**Beta-amylase (BMY1), Glycine max**

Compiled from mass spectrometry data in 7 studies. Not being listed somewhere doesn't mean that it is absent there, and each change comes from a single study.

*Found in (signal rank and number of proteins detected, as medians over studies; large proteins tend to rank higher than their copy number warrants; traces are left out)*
alternative protein food; #48 of 4300 (1 study)
leaf; #240 of 1800 (4 studies, 49 to 760)
soy milk; #85 of 160 (1 study)
seed; #68 of 98 (1 study)
leaf (Glycine max with Tetranychus urticae); #220 of 840 (1 study)